# RPS18, Small ribosomal subunit protein uS13, Canis lupus

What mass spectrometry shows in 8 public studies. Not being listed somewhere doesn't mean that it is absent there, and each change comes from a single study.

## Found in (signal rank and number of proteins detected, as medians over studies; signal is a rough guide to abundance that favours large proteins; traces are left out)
  endothelial colony-forming cells: no. 120 of 7200 (1 study)
  MDCK cells: no. 88 of 690 (2 studies, 80 to 95)
  mammary tumor: no. 200 of 2000 (1 study)
  SI-6 cells (Canis lupus familiaris with Influenza A virus): no. 180 of 1300 (1 study)
  MDCK cells (Canis lupus familiaris with Influenza A virus): no. 230 of 1300 (1 study)

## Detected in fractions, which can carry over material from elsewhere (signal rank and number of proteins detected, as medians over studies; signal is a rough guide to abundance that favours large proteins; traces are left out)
  dog uterine stromal cells, extracellular vesicles: no. 59 of 2200 (1 study)
  ileum, mucus: no. 260 of 3100 (1 study)
  cecum, mucus: no. 320 of 2700 (1 study)
  jejunum, mucus: no. 460 of 3500 (1 study)
  proximal colon, mucus: no. 480 of 3200 (1 study)
  duodenum, mucus: no. 500 of 3300 (1 study)
  distal colon, mucus: no. 770 of 3600 (1 study)

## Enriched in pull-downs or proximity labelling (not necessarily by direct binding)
  Pals1-APEX2-EGFP (0 min) vs NES-APEX2 control [streptavidin pull-downs of APEX2 proximity-labelled proteins from MDCK-II cells]: 2.3× (n=4)